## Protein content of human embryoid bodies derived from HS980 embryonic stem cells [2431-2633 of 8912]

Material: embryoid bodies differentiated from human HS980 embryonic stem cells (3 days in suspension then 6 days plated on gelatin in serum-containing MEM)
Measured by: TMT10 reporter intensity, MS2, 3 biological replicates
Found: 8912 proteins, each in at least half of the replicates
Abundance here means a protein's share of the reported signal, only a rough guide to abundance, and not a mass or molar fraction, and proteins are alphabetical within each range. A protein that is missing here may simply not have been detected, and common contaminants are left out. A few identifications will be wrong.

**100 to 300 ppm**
AAMDC
AAMP
AASDHPPT
AKAP17A
ALPL
ARF4
ARL8B
ARMCX1
ARRB2
ATP6V0A1
ATP6V0D1
BAG2
BAZ2A
BCL9L
BEND3
C19orf47
C1QBP
CD44
CDK13
CETN2
CFL2
CNPY3
CPS1
CSTF1
CTSA
CYP2S1
DCTD
DDAH1
DDX56
DHX8
DIABLO
DMXL1
DYNLL2
ECD
ECHDC1
ECI1
EIF2B2
EML2
EPN1
ERGIC3
EXOSC8
EXOSC9
FAHD2A
FAM118B
FAM3C
FAM98B
FIP1L1
FKBP1A
FNDC3B
GPATCH8
GPX8
GSTK1
H0YC42 – Tumor protein D52
HAUS6
HEBP2
HIC2
HMGA2
HMGCL
HSPB8
HTATIP2
IDH3B
IPO11
IRF2BPL
IRGQ
IVNS1ABP
KIFC1
KLC2
KNOP1
LDAH
LIN7C
LSM2
LSR
MAGI3
MAP3K4
MAP3K7
MCCC1
ME2
MED12
MRI1
MRPL2
MRTO4
MTCH1
MTCH2
MTIF2
MYO10
NCK2
NDC1
NDUFA9
NF1
NFXL1
NLE1
NMRAL1
NT5DC1
NUP35
NUP37
NUP58
NUP62
NVL
OSBPL10
OSBPL3
P4HA2
PACS1
PAFAH1B3
PANK4
PAPSS2
PARP4
PDGFRB
PELO
PFDN1
PGLS
PLD3
PNPLA6
POGLUT2
POLR1B
POLR2C
PPIE
PPP2R3A
PREPL
PRIM2
PRKAG1
PTPN14
RAB35
RAF1
RALA
RASAL2
REEP5
REXO4
RRP15
SELENBP1
SEPTIN10
SESN3
SLC7A3
SLIRP
SMAD5
SMAP1
SNAP29
SPIN1
STAT6
SUMO2
SURF6
TAB1
TBRG4
TENM3
TFAP2A
TIGAR
TM9SF2
TMX3
TNPO2
TNRC6B
TRMT5
TTK
TXNDC12
UBE2J1
UCHL3
UCHL5
UHRF1
UTP11
UTP4
VPS11
VPS25
VPS50
WDFY1
WTAP
XAB2
ZC3H7A
ZFYVE1
ZMAT2
ZNF207
ZNF512
ZNF532

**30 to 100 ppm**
ATM
BIN1
C1GALT1C1
CTBP1
CWC27
ECI2
ESD
FDXR
FHL1
GSPT2
KSR1
LAMP2
LYPLA1
MORF4L1
NBAS
OGFOD1
PBK
PIN1
POLR2E
POLR3E
PPP3CA
PRKCA
PTPN2
SAP30BP
SEPTIN8
SNX9
STX18
STXBP4
SYNE3
TACC3
TK1
TSN
TUBB3